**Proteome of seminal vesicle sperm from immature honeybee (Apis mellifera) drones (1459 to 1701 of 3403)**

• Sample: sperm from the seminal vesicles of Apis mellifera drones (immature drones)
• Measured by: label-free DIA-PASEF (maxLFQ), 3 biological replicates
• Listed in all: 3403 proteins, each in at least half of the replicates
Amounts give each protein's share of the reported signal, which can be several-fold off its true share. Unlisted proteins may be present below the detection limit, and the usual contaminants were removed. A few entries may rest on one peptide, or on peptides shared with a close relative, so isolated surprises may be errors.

id,accession,protein,share (ppm)
409086,A0A7M7R323,Caprin homolog,95
LOC102655008,A0A7M7L894,Radial spoke head 10 homolog B,95
A0A7M7GKN2,A0A7M7GKN2,Myosin-2 essential light chain isoform X1,95
A0A7M7R362,A0A7M7R362,Eukaryotic translation initiation factor 5,94
408836,A0A7M7TET9,Unc-112-related protein,94
LOC100576383,A0A7M7MGP7,"alpha-1,2-Mannosidase",94
LOC552515,A0A7M7RBS2,RNA helicase,94
725200,A0A7M7FYL5,IQ and AAA domain-containing protein 1-like,94
LOC409300,A0A7M7MTT0,Uncharacterized protein LOC409300,93
LOC412508,A0A7M7GU02,Nucleoprotein TPR,93
LOC724483,A0A7M7L5P5,dynein regulatory complex subunit 2,93
LOC724985,A0A7M7G7S3,Torsin-1A,93
LOC724612,A0A7M7MKQ6,Thyrotropin-releasing hormone-degrading ectoenzyme isoform X1,93
A0A7M7GAZ8,A0A7M7GAZ8,NTF2-related export protein,93
A0A7M7H0T0,A0A7M7H0T0,Casein kinase II subunit alpha isoform X1,93
A0A7M7LMV8,A0A7M7LMV8,Serine protease inhibitor 88Ea isoform X1,92
Q76LA5,Q76LA5,Carboxylic ester hydrolase,92
LOC413900,A0A7M7L2Z0,WD repeat-containing protein on Y chromosome,92
LOC107964911,A0A7M7IJI5,CRISP/Allergen/PR-1,92
Hex70b,Q6J4Q1,Hexamerin 70b,92
408392,A0A7M7R6D3,Glycine--tRNA ligase,92
LOC412166,A0A7M7L667,Acyl-CoA Delta(11) desaturase,92
LOC413471,A0A7M7R8A5,Sodium/potassium-transporting ATPase subunit alpha,92
LOC113218792,A0A7M7L953,Uncharacterized protein LOC113218792,92
A0A7M7GXN6,A0A7M7GXN6,AMP deaminase,92
552476,A0A7M7RAE3,V-type proton ATPase subunit F,92
LOC102654682,A0A7M7L1Z9,"Transcription factor A, mitochondrial",91
LOC412148,A0A7M7GLL7,Ras suppressor protein 1 isoform X1,91
LOC408663,A0A7M7LSR5,Ferritin,91
100577661,A0A7M7GBB9,Uncharacterized protein LOC100577661,91
LOC408826,A0A7M7L4E2,Dystroglycan 1,91
412235,A0A7M7R5U8,Caspase-1,91
413099,A0A7M7TFF5,Enhancer of mRNA-decapping protein 4,91
A0A7M7H1C8,A0A7M7H1C8,Calcium channel flower,91
411546,A0A7M7R5K8,FGFR1 oncogene partner 2 homolog,91
LOC411482,A0A7M7L6D9,"Ribosome-recycling factor, mitochondrial",91
409404,A0A7M7R5T1,Aminoacyl tRNA synthase complex-interacting multifunctional protein 2 isoform X1,90
412363,A0A7M7R7Q2,Cilia- and flagella-associated protein 20,90
LOC726941,A0A7M7GTM2,ATP-binding cassette sub-family A member 2 isoform X2,90
LOC411185,A0A7M7MKT2,Fanconi anemia group J protein isoform X1,90
LOC551061,A0A7M7GZ64,Multidrug resistance-associated protein 4,90
A0A7M7R4X5,A0A7M7R4X5,Actin-related protein 2/3 complex subunit,90
412449,A0A7M7R9V4,Caltractin,90
100576258,A0A7M7GAP5,Uncharacterized protein LOC100576258,90
726894,A0A7M7G7Z6,Membrane magnesium transporter,90
LOC726654,A0A7M7L4M6,T-box protein H15 isoform X1,90
LOC552545,A0A7M7L2D6,Division abnormally delayed protein isoform X1,90
LOC408939,A0A7M7R352,Charged multivesicular body protein 5,90
A0A7M7GXD2,A0A7M7GXD2,Elongin-C,90
408721,A0A7M7R5H8,Neurocalcin homolog,90
LOC552154,A0A7M7RA46,Uncharacterized protein LOC552154,90
LOC409741,A0A7M7M0W7,Rho GDP-dissociation inhibitor 2 isoform X1,89
LOC725946,A0A7M7MWT1,Integrin alpha-8,89
A0A7M7GX52,A0A7M7GX52,Spondin-1,89
LOC408561,A0A7M7MVM5,Proteoglycan 4 isoform X1,89
409250,A0A7M7R3H2,Beta-ureidopropionase,89
LOC726869,A0A7M7FZA5,Transmembrane protein 209,89
LOC726399,A0A7M7ML91,Transcriptional activator protein Pur-beta isoform X5,89
A0A7M7IE36,A0A7M7IE36,Plastin-2 isoform X1,89
411071,A0A7M7GTA9,DnaJ protein homolog 1,89
LOC100576172,A0A7M7L3L7,Uncharacterized protein LOC100576172 isoform X1,88
412342,A0A7M7G954,Cyclin-Q,88
LOC412663,A0A7M7MR84,Laminin subunit alpha,88
LOC413721,A0A7M7GIH0,Uncharacterized protein LOC413721 isoform X2,88
A0A7M7GFI1,A0A7M7GFI1,Actin-related protein 2 isoform X4,88
725146,A0A7M7FYX1,very-long-chain enoyl-CoA reductase,88
A0A7M7MUY5,A0A7M7MUY5,RRM domain-containing protein,88
LOC409329,A0A7M7R5B7,mannose-1-phosphate guanylyltransferase,88
LOC725552,A0A7M7H042,DNA-directed RNA polymerase subunit,88
A0A7M7GBD8,A0A7M7GBD8,Ras-related protein Rab-35,88
412984,A0A7M7R6M2,"39S ribosomal protein S30, mitochondrial",88
411351,A0A7M7H4H6,"Elongation factor G, mitochondrial",87
LOC409443,A0A7M7L8M4,Serine/threonine-protein phosphatase 2A activator,87
408301,A0A7M7TET7,"Phosphatidylinositol-4,5-bisphosphate 4-phosphatase",87
LOC410725,A0A7M7GXN8,Uncharacterized protein LOC410725 isoform X3,87
LOC412127,A0A7M7R7V3,peptidyl-tRNA hydrolase,87
LOC726673,A0A7M7GMS5,"28S ribosomal protein S27, mitochondrial",87
A0A7M7GWN2,A0A7M7GWN2,J domain-containing protein,87
413011,A0A7M7R802,serine--tRNA ligase,87
410338,A0A7M7R6L7,Endoplasmic reticulum-Golgi intermediate compartment protein 3,87
LOC410136,A0A7M7R7G2,RING-type E3 ubiquitin transferase,87
727327,A0A7M6UD64,Mitochondrial import receptor subunit TOM7 homolog,87
ND3,P34851,NADH-ubiquinone oxidoreductase chain 3,87
410169,A0A7M7GQ01,Twinfilin isoform X2,87
409550,A0A7M7GRD1,Eukaryotic translation initiation factor 3 subunit D,87
ACSF2,A0A7M6W8J9,"Medium-chain acyl-CoA ligase ACSF2, mitochondrial",86
LOC724681,A0A7M7FY19,Bis(5'-nucleosyl)-tetraphosphatase [asymmetrical],86
LOC413512,A0A7M7LPX7,Coiled-coil and C2 domain-containing protein 1-like isoform X1,86
551893,A0A7M7RB62,Prefoldin subunit 3,86
A0A7M7IFU4,A0A7M7IFU4,Glucosamine-6-phosphate isomerase,86
102655411,A0A7M7IL68,Nucleoside diphosphate-linked moiety X motif 8,86
A0A7M7G9Z4,A0A7M7G9Z4,Protein ccsmst1 isoform X2,86
A0A7M7H0R9,A0A7M7H0R9,RRM domain-containing protein,86
LOC408900,A0A7M7GXF1,Abasic site processing protein HMCES,86
A0A7M7IWV3,A0A7M7IWV3,Nitrilase and fragile histidine triad fusion protein NitFhit isoform X2,85
725680,A0A7M7H034,Vesicle-fusing ATPase,85
LOC107966047,A0A7M7IKN8,IQ and ubiquitin-like domain-containing protein isoform X1,85
LOC724628,A0A7M7L8I8,Protein mago nashi homolog,85
411372,A0A7M7R5G2,Glutathione synthetase,85
LOC409968,A0A7M7GQS4,Protein transport protein Sec31A,85
724274,A0A7M7FYH1,Protein lethal(2)essential for life,85
LOC409332,A0A7M7MQC5,Ubiquitin carboxyl-terminal hydrolase 7,85
LOC113218524,A0A7M7SPD1,"39S ribosomal protein L39, mitochondrial",85
A0A7M7GT15,A0A7M7GT15,Eukaryotic translation initiation factor eIF1,85
410343,A0A7M7R4M1,Nuclear pore protein,84
A0A7M7GJV6,A0A7M7GJV6,Casein kinase II subunit beta,84
A0A7M7GSG4,A0A7M7GSG4,Apyrase,84
LOC411223,A0A7M7IM48,Carboxylic ester hydrolase,84
LOC411802,A0A7M7IH08,Biorientation of chromosomes in cell division protein 1-like 1 isoform X1,84
LOC413029,A0A7M7LM86,non-specific serine/threonine protein kinase,84
A0A7M7FZA6,A0A7M7FZA6,Transmembrane protein 188,84
LOC102655353,A0A7M7SR09,"Dynein heavy chain 7, axonemal-like",84
LOC724516,A0A7M7G1Q2,Large ribosomal subunit protein mL50,84
LOC551428,A0A7M7GPA6,Facilitated trehalose transporter Tret1-2 homolog isoform X2,83
A0A7M7FZE5,A0A7M7FZE5,Uncharacterized protein PFB0145c isoform X2,83
LOC411525,A0A7M7GIG0,Choline/ethanolamine kinase isoform X1,83
LOC551432,A0A7M7GL04,Zinc finger and BTB domain-containing protein 20 isoform X2,83
LOC411359,A0A7M7H7L3,"Protein tumorous imaginal discs, mitochondrial isoform X2",83
LOC726599,A0A7M7SRJ2,Angiotensin-converting enzyme,83
411472,A0A7M7GYX9,Dynamin-1-like protein,83
411380,A0A7M7R6X9,Large ribosomal subunit protein eL30,83
LOC408311,A0A7M7GTY3,Catenin delta-2 isoform X6,83
725743,A0A7M7FYY9,Signal recognition particle 9 kDa protein,83
412511,A0A7M7LQY8,Importin subunit alpha,83
CUTA,A0A7M7MTL0,Protein CutA homolog isoform X1,83
LOC727502,A0A7M7G0G7,Uncharacterized protein LOC727502,82
LOC409638,A0A7M7GL36,Elongation of very long chain fatty acids protein,82
LOC725530,A0A7M7GNN4,Uncharacterized protein LOC725530,82
LOC100576554,A0A7M7G993,Cilia- and flagella-associated protein 69,82
A0A7M7G0C6,A0A7M7G0C6,IST1 homolog,82
LOC726620,A0A7M7L6B0,Transcription factor BTF3,82
410420,A0A7M7TF65,Isochorismatase domain-containing protein 1,82
102654121,A0A7M7GVX5,Protein YIPF5,82
726981,A0A7M7G381,Circadian clock-controlled protein,82
A0A7M7GVV0,A0A7M7GVV0,Lysine--tRNA ligase,82
LOC410860,A0A7M7IER5,Battenin,82
552529,A0A7M7R8Y9,U6 snRNA-associated Sm-like protein LSm4,82
552183,A0A7M7RA53,Phosphatidylinositol transfer protein alpha isoform,82
724117,A0A7M7IL75,Uncharacterized protein LOC724117,82
411304,A0A7M7R894,"Reticulon-4-interacting protein 1, mitochondrial",82
LOC551715,A0A7M7KZU5,Endonuclease,82
726498,A0A7M7G2Z1,Mitochondrial import inner membrane translocase subunit,82
A0A7M7GSM9,A0A7M7GSM9,Multiple inositol polyphosphate phosphatase 1,82
409846,A0A7M7R5P8,GMP synthase (glutamine-hydrolyzing),82
409723,A0A7M7GR17,Small ribosomal subunit protein uS12m,82
411923,A0A7M7R7B2,Alanine--tRNA ligase,82
LOC724816,A0A7M7L386,Carboxypeptidase D,82
412267,A0A7M7TFG5,Dynactin subunit 2,81
A0A2H4PPT1,A0A2H4PPT1,RNA-binding protein 1 isoform PA,81
A0A7M7GUX5,A0A7M7GUX5,Uncharacterized protein LOC724327 isoform X3,81
724532,A0A7M7FXK5,Eukaryotic translation initiation factor 4C,81
LOC408889,A0A7M7GBY4,Large proline-rich protein BAG6,81
LOC102654465,A0A7M7L0P2,"Acyl-CoA dehydrogenase family member 9, mitochondrial-like",81
409739,A0A7M7TEZ2,Motile sperm domain-containing protein 2,81
A0A7M7G3D2,A0A7M7G3D2,Glutaredoxin-C4 isoform X2,81
LOC409945,A0A7M7R6A3,"Aspartate--tRNA ligase, cytoplasmic",81
725866,A0A7M7FYS0,Large ribosomal subunit protein bL9m,81
A0A7M7LPW2,A0A7M7LPW2,Lipid droplet-associated hydrolase,81
A0A7M7GW18,A0A7M7GW18,Uncharacterized protein LOC725167 isoform X2,81
LOC102656492,A0A7M7MN26,Cilia- and flagella-associated protein 44 isoform X1,81
A0A7M7GZH4,A0A7M7GZH4,"ATP-dependent Clp protease ATP-binding subunit clpX-like, mitochondrial isoform X2",81
LOC412898,A0A7M7R8U4,peptidylglycine monooxygenase,81
LOC724446,A0A7M7MQK3,Ragulator complex protein LAMTOR2,80
LOC113219111,A0A7M7MR14,Glycine cleavage system H protein,80
724440,A0A7M7LIA5,Calcium-transporting ATPase,80
102656397,A0A7M7IS00,MORN repeat-containing protein 5 isoform X1,80
LOC552683,A0A7M7MQW1,Chitinase domain-containing protein 1,80
D3XL71,D3XL71,Protein yellow,80
A0A7M7GUA5,A0A7M7GUA5,Golgin subfamily A member 6-like protein 3 isoform X3,80
A0A7M7ISB8,A0A7M7ISB8,Aldose 1-epimerase,80
A0A7M7H153,A0A7M7H153,Pyridoxal-dependent decarboxylase domain-containing protein 2 isoform X2,80
LOC724946,A0A7M6UEN5,Cytochrome P450 6a14-like,80
551718,A0A7M7R9W6,Ubiquitin-like protein 4A,79
LOC551919,A0A7M7GWK6,Transforming growth factor beta-1-induced transcript 1 protein,79
A0A7M7GP38,A0A7M7GP38,Tctex1 domain-containing protein 2 isoform X1,79
726301,A0A7M7FZ01,Actin-related protein 2/3 complex subunit 4,79
412442,A0A7M7R842,Retinol dehydrogenase 13,79
LOC100577673,A0A7M7GUJ3,RNA (guanine-9-)-methyltransferase domain-containing protein 1,79
410115,A0A7M7TF48,Actin-related protein 3,79
412741,A0A7M7R6G3,Manganese-transporting ATPase 13A1,78
A0A7M7GLB6,A0A7M7GLB6,U1 small nuclear ribonucleoprotein 70 kDa,78
LOC552006,A0A7M7R9S6,Uncharacterized protein DDB_G0287625,78
LOC113218775,A0A7M7L260,LOW QUALITY PROTEIN: uncharacterized protein LOC113218775,78
LOC410258,A0A8U0WY11,"Selenide, water dikinase",78
LOC551637,A0A7M7GCN8,Exosome RNA helicase MTR4,78
724741,A0A7M7G7I7,Lipase maturation factor,78
A0A7M7IHK9,A0A7M7IHK9,Dynein regulatory complex subunit 7 isoform X3,78
408675,A0A7M7R549,Large ribosomal subunit protein uL24m,78
411081,A0A7M7R6X3,Zinc finger protein-like 1 homolog,78
LOC550663,A0A7M7TFK2,Cytokine-like nuclear factor N-PAC,78
414004,A0A7M7TFJ6,Eukaryotic translation initiation factor 3 subunit A,77
A0A7M7LPL0,A0A7M7LPL0,Actin-interacting protein 1 isoform X2,77
LOC113218958,A0A7M7MMK3,Superoxide dismutase,77
A0A8U0WQD4,A0A8U0WQD4,Protein yellow,77
A0A7M7GXJ7,A0A7M7GXJ7,"Persulfide dioxygenase ETHE1, mitochondrial isoform X2",77
552455,A0A7M7H1B1,Transmembrane 9 superfamily member,77
A0A7M7GV04,A0A7M7GV04,Calcineurin B homologous protein 1,77
411378,A0A7M7TF77,Prostaglandin reductase 1,77
LOC552566,A0A7M7L6Q7,1-acyl-sn-glycerol-3-phosphate acyltransferase gamma,76
LOC113218967,A0A7M7MMX1,TPPP family protein CG45057-like,76
LOC724279,A0A7M7MW98,Cell division control protein 42 homolog,76
A0A7M7GLE0,A0A7M7GLE0,threonine--tRNA ligase,76
A0A7M7GK95,A0A7M7GK95,Tubulin alpha chain,76
LOC107965281,A0A7M7SQU6,ADP-ribosylation factor 6,76
LOC725707,A0A7M7H6G7,Centrosomal protein of 135 kDa isoform X2,76
LOC100577629,A0A7M7GDT3,Uncharacterized protein LOC100577629 isoform X1,76
411250,A0A7M7GSV8,RNA helicase,76
725062,A0A7M7FZF5,Large ribosomal subunit protein uL4m,76
LOC726500,A0A7M7MLU6,Eukaryotic translation initiation factor 2 subunit 1,76
LOC100576179,A0A7M7L3V5,Cilia- and flagella-associated protein 43,76
A4,A0A8U1C068,Apolipophorin-III-like protein,76
409854,A0A7M7GNV5,Nuclease-sensitive element-binding protein 1 isoform X3,76
552336,A0A7M7RBP7,UBX domain-containing protein 1,76
A0A7M7IKK9,A0A7M7IKK9,IQ domain-containing protein K,76
412506,A0A7M7R6B4,General vesicular transport factor p115,75
A0A7M7GNQ2,A0A7M7GNQ2,Uncharacterized protein LOC102656497,75
LOC409525,A0A7M7IK88,Oxysterol-binding protein,75
LOC100576262,A0A7M7GS68,Uncharacterized protein LOC100576262,75
LOC413128,A0A7M7GNK8,Ferric-chelate reductase 1 homolog isoform X2,75
LOC725883,A0A7M7GNU1,Guanine nucleotide-binding protein subunit gamma-1,75
726268,A0A7M7GA19,Uncharacterized protein LOC726268,75
551964,A0A7M7R8U1,UDP-N-acetylglucosamine diphosphorylase,75
725429,A0A7M7FZD0,ADP-ribosylation factor-like protein 6-interacting protein 1,75
552692,A0A7M7TFY1,D-aspartate oxidase,75
A0A7M7LPD8,A0A7M7LPD8,Troponin I isoform X16,75
LOC725396,A0A7M7LKK4,THO complex subunit 4,74
551184,A0A7M7GT58,Eukaryotic translation initiation factor 3 subunit C,74
724712,A0A7M7GPE5,serine--tRNA ligase,74
LOC100578512,A0A7M7MNK2,Hydrocephalus-inducing protein,74
LOC100578253,A0A7M7GUX0,Golgi integral membrane protein 4 isoform X1,74
LOC411961,A0A7M7MLX7,E3 ubiquitin-protein ligase TRIP12,74
551824,A0A7M7G9G5,RNA helicase,74
LOC412936,A0A7M7MT23,LOW QUALITY PROTEIN: uncharacterized protein LOC412936,74
LOC724508,A0A7M7IY66,Trichoplein keratin filament-binding protein isoform X2,74
LOC726165,A0A7M7MM72,Fork head domain transcription factor slp1 isoform X3,74
A0A7M7IY44,A0A7M7IY44,Tetraspanin,74
552744,A0A7M7GU63,"ATP-binding cassette sub-family B member 10, mitochondrial",74
A0A7M7GMC9,A0A7M7GMC9,Mannosyl-oligosaccharide glucosidase,74
LOC552066,A0A7M7MNB3,FAD-dependent oxidoreductase domain-containing protein 1,73
LOC410018,A0A7M7GM09,Protein I'm not dead yet isoform X2,73
LOC725976,A0A7M7INY7,peptidylprolyl isomerase,73
LOC409734,A0A7M7H2J8,Nuclear pore glycoprotein p62 isoform X1,73
411572,A0A7M7R5K6,Ubiquitin carboxyl-terminal hydrolase,73